Title: Strbp Spermatid perinuclear RNA-binding protein, Rattus norvegicus

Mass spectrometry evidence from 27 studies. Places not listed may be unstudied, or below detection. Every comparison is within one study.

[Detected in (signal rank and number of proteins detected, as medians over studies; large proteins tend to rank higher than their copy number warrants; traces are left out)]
prostate [rank 630 of 3900 (1 study)]
R28 cells [rank 780 of 4200 (1 study)]
trigeminal ganglion [rank 980 of 4800 (1 study)]
frontal cortex [rank 1300 of 6700 (1 study)]
heart primordium [rank 1400 of 7200 (1 study)]
atrial cardiomyocytes [rank 1100 of 4400 (1 study)]
cortical neurons [rank 1600 of 4700 (1 study)]
INS-1E cells [rank 2500 of 10000 (1 study)]
INS-1 832/13 cells [rank 1700 of 3200 (1 study)]
neurointermediate lobe of pituitary [rank 2500 of 7400 (2 studies, 2300 to 2800)]
lateral septum [rank 2000 of 3800 (1 study)]
bone marrow mesenchymal stromal cells [rank 2800 of 7300 (1 study)]
primitive heart tube [rank 2800 of 7100 (1 study)]
medial prefrontal cortex [rank 2400 of 4500 (1 study)]
thymus [rank 2300 of 3800 (1 study)]
cerebellum molecular layer [rank 2700 of 5100 (1 study)]
testis [rank 2600 of 4200 (2 studies, 1900 to 3200)]
hippocampus [rank 3400 of 6800 (4 studies, 3000 to 5300)]
cultured neuronal cells [rank 3400 of 6300 (1 study)]
INS-1 cells [rank 3300 of 5000 (1 study)]
kidney [rank 4700 of 7600 (2 studies, 4500 to 4900)]

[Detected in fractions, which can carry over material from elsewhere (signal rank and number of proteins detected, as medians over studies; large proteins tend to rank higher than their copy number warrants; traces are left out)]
forebrain, nucleus [rank 240 of 850 (1 study)]
INS-1E cells, nucleus [rank 890 of 9300 (1 study)]
liver, microsomes [rank 1100 of 5400 (1 study)]
INS-1E cells, membranes [rank 2000 of 9300 (1 study)]

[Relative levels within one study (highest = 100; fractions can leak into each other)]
fractions of INS-1E cells: nucleus 100, membranes 23, whole 18, cytoplasm 3

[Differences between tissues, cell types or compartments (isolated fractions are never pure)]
Rattus norvegicus INS-1E cells | cytoplasm vs total lysate | 7.6× lower (n=3)
Rattus norvegicus INS-1E cells | nucleus vs total lysate | 5.4× higher (n=3)